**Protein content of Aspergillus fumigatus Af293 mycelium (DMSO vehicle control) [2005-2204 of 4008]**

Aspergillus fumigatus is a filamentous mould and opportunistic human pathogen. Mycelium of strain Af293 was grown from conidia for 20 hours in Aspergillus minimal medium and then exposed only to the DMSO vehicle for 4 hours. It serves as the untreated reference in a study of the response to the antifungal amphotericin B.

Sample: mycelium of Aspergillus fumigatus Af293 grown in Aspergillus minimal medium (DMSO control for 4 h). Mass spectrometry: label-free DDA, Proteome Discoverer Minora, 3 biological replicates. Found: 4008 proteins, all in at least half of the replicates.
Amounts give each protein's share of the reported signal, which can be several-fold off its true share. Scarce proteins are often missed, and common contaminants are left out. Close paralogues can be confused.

Afu6g08440 (Predicted oxygen-dependent protoporphyrinogen oxidase): 29 ppm; Afu1g03590 (Ortholog(s) have protein transporter activity and role in cellular response to drug, poly(A)+ mRNA export from nucleus, transcription factor import into nucleus): 29 ppm; Afu2g13820 (Has domain(s) with predicted nucleic acid binding activity): 29 ppm; Afu3g08080 (Ortholog(s) have structural constituent of ribosome activity and mitochondrial large ribosomal subunit localization): 29 ppm; Afu3g13900 (Ortholog(s) have glutamate-cysteine ligase activity, role in cellular response to cadmium ion, detoxification of cadmium ion, glutathione biosynthetic): 29 ppm; Afu5g08600 (Ortholog(s) have serine O-acetyltransferase activity, role in cysteine biosynthetic process and mitochondrion localization): 29 ppm; Afu1g05960 (Peptidase family M28 family protein): 29 ppm; Afu6g13650 (Ortholog(s) have nucleus localization): 29 ppm; Afu3g10090 (Has domain(s) with predicted dihydroneopterin aldolase activity and role in folic acid-containing compound metabolic process): 29 ppm; Afu3g07590 (Ortholog(s) have role in Golgi organization and Golgi apparatus localization): 29 ppm; Afu1g16710 (Has domain(s) with predicted integral component of membrane localization): 29 ppm.
Afu2g07460 (Has domain(s) with predicted DNA binding, transcription coactivator activity and role in regulation of transcription, DNA-templated): 29 ppm; Afu5g10850 (Ortholog(s) have cytosol, nucleus localization): 29 ppm; Afu2g09820 (Ortholog(s) have role in protein import into mitochondrial matrix and mitochondrial inner membrane presequence translocase complex, plasma membrane localization): 29 ppm; Afu6g13280 (Has domain(s) with predicted sterol binding activity): 28 ppm; Afu1g10750 (Ortholog(s) have mitochondrion localization): 28 ppm; Afu3g08760 (Ortholog(s) have tRNA (guanine(9)-N(1))-methyltransferase activity, role in tRNA N1-guanine methylation and cytoplasm, nucleolus localization): 28 ppm; Afu2g01930 (Ortholog(s) have cytosol, nucleus localization): 28 ppm; Afu1g03920 (Ortholog(s) have role in negative regulation of helicase activity and MCM complex, cytosol, nuclear chromatin localization): 28 ppm; Afu4g11850: 28 ppm; Afu7g04700: 28 ppm; Afu6g06790 (Ortholog(s) have mannosyl-oligosaccharide 1,2-alpha-mannosidase activity): 28 ppm.
Afu1g07590 (Ortholog(s) have centromeric DNA binding activity): 28 ppm; Afu1g13180 (Ortholog(s) have mitochondrial outer membrane localization): 28 ppm; Afu2g03950 (Protein phosphatase Z): 28 ppm; Afu4g06860 (Ortholog of Aspergillus fumigatus A1163 : AFUB_063930): 28 ppm; Afu2g14570 (Ortholog(s) have zinc ion transmembrane transporter activity, role in cellular zinc ion homeostasis, filamentous growth and fungal-type vacuole localization): 28 ppm; Afu4g03040: 28 ppm; Afu5g01500 (Homocysteine S-methyltransferase activity, role in L-methionine biosynthetic process from S-adenosylmethionine): 28 ppm; Afu3g06440 (Splicing factor with U2 snRNP localization, putative): 28 ppm; Afu2g11000: 28 ppm; Afu6g08640: 28 ppm; Afu4g12390 (Ortholog(s) have cytoplasm, nucleus localization): 28 ppm.
AfuMt00110 (Has domain(s) with predicted NADH dehydrogenase (ubiquinone) activity and role in oxidation-reduction process): 27 ppm; Afu2g06250 (Ortholog(s) have Atg12 activating enzyme activity, Atg8 activating enzyme activity): 27 ppm; Afu3g06220 (Ortholog(s) have role in mitochondrial respiratory chain complex I assembly): 27 ppm; Afu4g12350: 27 ppm; Afu8g00190 (Putative cytochrome P450): 27 ppm; Afu2g10930 (Ortholog(s) have role in ER to Golgi vesicle-mediated transport, protein retention in ER lumen, retrograde vesicle-mediated transport, Golgi to ER): 27 ppm; Afu6g14250: 27 ppm; Afu6g04700 (Putative imidazoleglycerol-phosphate dehydratase): 27 ppm; Afu5g04090 (Ortholog(s) have chaperone binding, protein binding, bridging activity): 27 ppm; Afu2g08520 (Ortholog(s) have structural constituent of ribosome activity and mitochondrial large ribosomal subunit localization): 27 ppm; Afu4g04380 (Has domain(s) with predicted catalytic activity and role in biosynthetic process): 27 ppm.
Afu3g05390 (Ortholog(s) have cytosol, nucleus localization): 27 ppm; Afu2g15130: 27 ppm; Afu3g12790 (Transcript up-regulated in conidia exposed to neutrophils): 27 ppm; Afu6g07900 (Ortholog(s) have cytosol localization): 27 ppm; Afu7g05130 (Putative O-methyltransferase): 27 ppm; Afu1g07580 (Ortholog(s) have role in cytoplasmic microtubule organization, establishment or maintenance of cell polarity and cytosol, nucleus localization): 27 ppm; Afu4g11930 (Ortholog(s) have oxidized purine nucleobase lesion DNA N-glycosylase activity): 27 ppm; Afu5g07210 (homoserine O-acetyltransferase): 27 ppm; Afu3g08610: 27 ppm; Afu5g07500 (Putative beta-lactamase family protein): 27 ppm; Afu5g03360 (Ortholog(s) have NAD+ diphosphatase activity, role in NADH metabolic process and cytosol, nucleus, peroxisome localization): 27 ppm.
Afu3g05490 (Ortholog(s) have role in rRNA processing, response to drug, tRNA export from nucleus and CURI complex, UTP-C complex, small-subunit processome localization): 27 ppm; Afu5g03470 (Ortholog(s) have cytoplasm localization): 27 ppm; Afu2g14190 (Ortholog(s) have mitochondrion targeting sequence binding, protein channel activity, role in protein import into mitochondrial matrix and mitochondria): 27 ppm; Afu6g12310 (Ortholog(s) have mitochondrion localization): 27 ppm; Afu5g06550: 27 ppm; Afu6g04110 (CLPTM1 domain protein): 27 ppm; Afu5g10650: 27 ppm; Afu2g02230 (Ortholog(s) have tubulin binding activity, role in response to cold, tubulin complex assembly and cytosol, nucleus, polysome, prefoldin complex localization): 27 ppm; Afu5g03220 (Ortholog(s) have peptidase activity, role in protein targeting to ER, signal peptide processing and signal peptidase complex localization): 27 ppm; Afu5g13470 (Ortholog(s) have role in cellular response to drug, nuclear-transcribed mRNA catabolic process, rRNA processing, ribosomal large subunit assembly and nucle): 26 ppm; Afu5g12050: 26 ppm.
Afu1g10960 (Ortholog(s) have cytosol, nucleus localization): 26 ppm; Afu4g06180 (Ortholog(s) have protein serine/threonine kinase inhibitor activity): 26 ppm; Afu3g12850 (Ortholog(s) have role in hyphal growth): 26 ppm; Afu7g04090 (Has domain(s) with predicted mitochondrion localization): 26 ppm; Afu5g11610 (Ortholog(s) have histone-arginine N-methyltransferase activity): 26 ppm; Afu5g09620 (Ortholog(s) have cytosol, nucleus localization): 26 ppm; Afu5g12460 (Putative 2-amino-3-carboxymuconate-6-semialdehyde decarboxylase): 26 ppm; Afu1g09200 (Ortholog(s) have large ribosomal subunit rRNA binding activity, role in cellular response to drug, rRNA processing, ribosomal large subunit biogenesis and PeBo): 26 ppm; Afu6g04870 (Ortholog(s) have role in Golgi to endosome transport, Golgi to vacuole transport and cytosol, endosome, nucleus localization): 26 ppm; Afu7g04860: 26 ppm; Afu3g07920 (Ortholog(s) have structural constituent of ribosome activity and mitochondrial large ribosomal subunit localization): 26 ppm.
Afu5g12350: 26 ppm; Afu5g11910 (Ortholog(s) have Prp19 complex, cytosol, mitotic spindle pole body, spliceosomal complex localization): 26 ppm; Afu4g06120 (Ortholog(s) have RSC complex, cytosol localization): 26 ppm; Afu5g07265: 26 ppm; Afu2g11760 (Ortholog(s) have deubiquitinase activator activity): 26 ppm; Afu3g05530 (Ortholog(s) have ATPase activity, chromatin binding activity): 26 ppm; Afu3g06950 (Ortholog(s) have cytosol, nucleus, plasma membrane localization): 26 ppm; Afu4g10690 (Iron-sulphur cluster assembly accessory protein): 25 ppm; Afu6g13400: 25 ppm; Afu4g11220 (Ortholog(s) have xanthine dehydrogenase activity and role in purine nucleobase catabolic process): 25 ppm; Afu6g07920 (Has domain(s) with predicted N-acetyltransferase activity): 25 ppm.
Afu1g06370 (Ortholog(s) have cytosol, nucleus localization): 25 ppm; Afu6g11240: 25 ppm; Afu5g06280 (Has domain(s) with predicted DNA binding, DNA-directed RNA polymerase activity, role in transcription, DNA-templated and nucleus localization): 25 ppm; Afu4g12360 (Ortholog(s) have cytosol, nucleus localization): 25 ppm; Afu5g02420 (Ortholog(s) have U2 snRNP, cytosol localization): 25 ppm; Afu1g11080 (Predicted protein serine/threonine kinase): 25 ppm; Afu1g10920 (Ortholog(s) have U2 snRNP, U2-type spliceosomal complex localization): 25 ppm; Afu3g13040: 25 ppm; Afu1g06410 (Ortholog(s) have RSC complex localization): 25 ppm; Afu5g07470 (Ortholog(s) have 2,4-dienoyl-CoA reductase (NADPH) activity, role in ascospore formation, fatty acid catabolic process and peroxisomal matrix localization): 25 ppm; Afu4g12640 (Member of the RGS (regulator of G-protein signaling) family): 25 ppm.
Afu5g12990 (Snf1 protein kinase complex subunit): 25 ppm; Afu5g13120 (Ortholog(s) have endoplasmic reticulum, nuclear envelope localization): 25 ppm; Afu6g13600: 25 ppm; Afu4g08810 (Ortholog(s) have cytosol, nucleus, ribosome localization): 25 ppm; Afu2g15550 (Ortholog(s) have nitrate reductase (NADPH) activity and role in Mo-molybdopterin cofactor biosynthetic process): 25 ppm; Afu5g07180 (Ortholog(s) have nucleus localization): 25 ppm; Afu4g04030 (Histidinol phosphatase): 25 ppm; Afu4g11540 (Putative glycerol kinase): 25 ppm; Afu2g01480 (Ortholog(s) have role in ribosomal large subunit biogenesis and nucleolus, preribosome, large subunit precursor localization): 25 ppm; Afu5g03790 (Putative ferroxidase): 25 ppm; Afu3g12640: 25 ppm.
Afu3g04300 (protein of unknown function): 25 ppm; Afu1g13920 (Ortholog(s) have ribosomal large subunit binding, ubiquitin-protein transferase activity): 25 ppm; Afu1g10360 (Mitochondrial outer membrane protein IML2, putative): 25 ppm; Afu3g05900 (MAP kinase kinase (MAPKK)): 25 ppm; Afu6g09240 (Has domain(s) with predicted ATP binding, protein kinase activity, protein tyrosine kinase activity and role in protein phosphorylation): 25 ppm; Afu2g05610 (Has domain(s) with predicted RNA binding, nucleic acid binding, nucleotide binding activity): 25 ppm; Afu2g02120: 25 ppm; Afu7g01880 (Ortholog(s) have nicotinate phosphoribosyltransferase activity and role in cell-abiotic substrate adhesion, chromatin silencing at rDNA, chromatin silencin): 25 ppm; Afu1g12380 (Ortholog(s) have cytosol, nucleus localization): 25 ppm; Afu5g13940 (Has domain(s) with predicted oxidoreductase activity and role in oxidation-reduction process): 24 ppm; Afu3g09850: 24 ppm.
Afu1g13150 (Ortholog(s) have cytosol, nucleus localization): 24 ppm; Afu3g13240 (Aldose 1-epimerase): 24 ppm; Afu1g08930 (Ortholog(s) have role in iron-sulfur cluster assembly, tRNA wobble uridine modification and cytosol, nucleus localization): 24 ppm; Afu4g07630 (Ortholog(s) have role in cellular response to biotic stimulus, cellular response to starvation and chromosome organization, more): 24 ppm; Afu5g06590: 24 ppm; Afu4g11500: 24 ppm; Afu3g14280 (Ortholog(s) have cytosol localization): 24 ppm; Afu2g04740 (Ortholog(s) have ubiquitin binding activity and role in ascospore-type prospore assembly, endocytosis, protein targeting to vacuole involved in u): 24 ppm; Afu1g02010 (Ortholog(s) have cytosol localization): 24 ppm; Afu6g07210 (Putative copper-zinc superoxide dismutase): 24 ppm; Afu2g08210 (Ortholog(s) have cytosol, nucleus localization): 24 ppm.
Afu1g09680 (Ortholog(s) have role in retrograde transport, endosome to Golgi and Golgi membrane, Golgi trans cisterna, fungal-type vacuole membrane localization): 24 ppm; Afu5g11870: 24 ppm; Afu1g07140 (Putative C-24(28) sterol reductase): 24 ppm; Afu2g14661: 24 ppm; Afu1g03960 (Ortholog(s) have thiosulfate sulfurtransferase activity and mitochondrion localization): 24 ppm; Afu1g02090: 24 ppm; Afu4g14420: 24 ppm; Afu5g13510 (Ortholog(s) have Prp19 complex, cytosol, nuclear envelope, spliceosomal complex localization): 24 ppm; Afu6g08900 (Ortholog(s) have role in maturation of 5.8S rRNA from tricistronic rRNA transcript (SSU-rRNA, 5.8S rRNA, LSU-rRNA), maturation of LSU-rRNA from tri): 24 ppm; Afu5g05760: 24 ppm; Afu4g13320 (Ortholog(s) have role in DNA methylation and cell septum localization): 24 ppm.
Afu4g13290 (Ortholog(s) have cytoplasm, nucleus localization): 24 ppm; Afu5g13020: 24 ppm; Afu2g12150: 24 ppm; Afu2g08060 (Protein involved in tethering Woronin bodies to septal pore): 24 ppm; Afu4g03850 (Ortholog(s) have protein serine/threonine kinase activity, protein tyrosine kinase activity): 24 ppm; Afu6g13930 (Non-reducing polyketide synthase pyr2): 24 ppm; Afu4g06020 (Putative cyclin dependent kinase inhibitor, phoB-regulated): 24 ppm; Afu2g07570 (Ortholog(s) have glutamate 5-kinase activity, role in proline biosynthetic process and cytoplasm localization): 24 ppm; Afu6g10410 (Putative vacuolar protein sorting protein): 24 ppm; Afu5g01940 (Has domain(s) with predicted nucleic acid binding, nucleotide binding activity): 24 ppm; Afu2g15700 (Ortholog(s) have role in cellular response to starvation, regulation of proteolysis and nucleus localization): 24 ppm.
Afu1g15760 (Ortholog(s) have phosphatidylserine decarboxylase activity): 24 ppm; Afu6g07830 (Has domain(s) with predicted GTPase activator activity, zinc ion binding activity): 24 ppm; Afu2g15680: 24 ppm; Afu8g05350 (Ortholog(s) have cytosol localization): 24 ppm; Afu1g13420: 24 ppm; Afu4g07500 (Ortholog(s) have snoRNA binding activity, role in cellular response to drug and 90S preribosome, box C/D snoRNP complex, small-subunit processome localization): 24 ppm; Afu3g14520 (Ortholog(s) have glyoxysome localization): 24 ppm; Afu8g00110 (Has domain(s) with predicted oxidoreductase activity, acting on paired donors, with incorporation or reduction of molecular oxygen, 2-oxoglutarate): 24 ppm; Afu1g13390 (Ortholog(s) have structural constituent of cytoskeleton activity): 24 ppm; Afu6g00360: 23 ppm; Afu6g05180 (Ortholog(s) have U2 snRNP, cytosol localization): 23 ppm.
AfuMt00001 (Ortholog(s) have electron transporter, transferring electrons within CoQH2-cytochrome c reductase complex activity, ubiquinol-cytochrome-c reductase activity): 23 ppm; Afu1g00750: 23 ppm; Afu3g08960 (Has domain(s) with predicted catalytic activity): 23 ppm; Afu2g08870 (Ortholog(s) have RNA binding activity, role in mRNA cis splicing, via spliceosome and Prp19 complex, spliceosomal complex localization): 23 ppm; Afu8g00910 (Ortholog(s) have role in asperfuranone biosynthetic process): 23 ppm; Afu4g06250 (Ortholog(s) have role in cellular response to drug and nucleolus localization): 23 ppm; Afu5g08940 (Ortholog(s) have methylcrotonoyl-CoA carboxylase activity, role in leucine catabolic process and mitochondrion localization): 23 ppm; Afu7g04280: 23 ppm; Afu2g05930 (Ortholog(s) have small-subunit processome localization): 23 ppm; Afu3g06560 (Ortholog(s) have role in protein lipoylation and mitochondrion localization): 23 ppm; Afu4g06950 (Putative endoplasmic reticulum (ER) type II integral membrane protein with a predicted role in protein transport): 23 ppm.
Afu8g03905: 23 ppm; Afu6g05040 (Ortholog(s) have role in DNA strand elongation involved in DNA replication, UV-damage excision repair and Elg1 RFC-like complex, cytosol, nucleus localization): 23 ppm; Afu1g05800 (Putative mitogen-activated protein kinase kinase (MAPKK)): 23 ppm; Afu5g09580 (Conidial hydrophobin): 23 ppm; Afu6g07380: 23 ppm; Afu1g13540 (Ortholog(s) have cytosol, nucleus localization): 23 ppm; Afu4g08100: 23 ppm; Afu3g04110 (Ortholog(s) have snoRNA binding activity): 23 ppm; Afu3g14470 (Pyridoxal phosphate dependent enzyme): 23 ppm; Afu1g02510 (Has domain(s) with predicted RNA binding activity): 22 ppm; Afu5g13190: 22 ppm.
Afu1g02210 (Ortholog(s) have cell division site, cytosol, nucleolus localization): 22 ppm; Afu4g11260 (Ortholog(s) have cytosol, nucleus localization): 22 ppm; Afu6g02920 (Ortholog(s) have SNAP receptor activity and role in Golgi to plasma membrane transport, endocytosis, exocytosis, vesicle fusion): 22 ppm; Afu1g16650: 22 ppm; Afu5g10600: 22 ppm; Afu7g00850 (Has domain(s) with predicted N-acetyltransferase activity): 22 ppm; Afu6g04750 (Ortholog(s) have adenyl-nucleotide exchange factor activity, role in cytoplasm-associated proteasomal ubiquitin-dependent protein catabolic process, cytoplasmic): 22 ppm; Afu3g08310 (Has domain(s) with predicted hydrolase activity and role in metabolic process): 22 ppm; Afu4g08350: 22 ppm; Afu7g03790 (Ortholog(s) have phospholipid binding activity and cytosol, plasma membrane localization): 22 ppm; Afu5g12895 (Ortholog(s) have role in posttranscriptional gene silencing, production of small RNA involved in gene silencing by RNA): 22 ppm.
Afu2g11600: 22 ppm; Afu6g02680 (Ortholog(s) have cytosol, ubiquitin ligase complex localization): 22 ppm.